Uncharacterized protein (LOC123054223), Triticum aestivum

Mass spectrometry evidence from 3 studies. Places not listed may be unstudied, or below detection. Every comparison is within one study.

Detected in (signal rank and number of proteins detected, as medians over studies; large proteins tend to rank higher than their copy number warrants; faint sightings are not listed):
* wheat flour — #1100 of 1900 (1 study)
* sourdough bread (microbial community with Triticum aestivum) — #1200 of 1800 (1 study)
* sourdough (microbial community with Triticum aestivum) — #1500 of 2500 (1 study)
* leaf — #2000 of 4100 (1 study)

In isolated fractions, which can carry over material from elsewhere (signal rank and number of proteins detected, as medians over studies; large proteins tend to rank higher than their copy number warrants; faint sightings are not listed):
* grain flour, albumin/globulin extract — #110 of 430 (1 study)

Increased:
* leaves of hydroponically grown wheat seedlings (cultivar Leningradskaya 6); drought (20% PEG-6000, 8 days) vs control: 1.7-fold (n=3)